Sus scrofa ras GTPase-activating protein-binding protein 1 isoform X1 (XP_020932208.1)

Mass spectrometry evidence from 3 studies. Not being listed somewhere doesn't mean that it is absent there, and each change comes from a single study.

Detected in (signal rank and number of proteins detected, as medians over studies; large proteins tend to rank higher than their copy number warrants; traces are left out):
  muscle satellite cells: #660 of 2700 (1 study)
  heart: #870 of 1700 (1 study)
  skeletal muscle: #910 of 1800 (2 studies, 750 to 1100)
  skeletal muscle (upper arm): #920 of 1600 (1 study)
  skeletal muscle (thigh): #1000 of 1700 (1 study)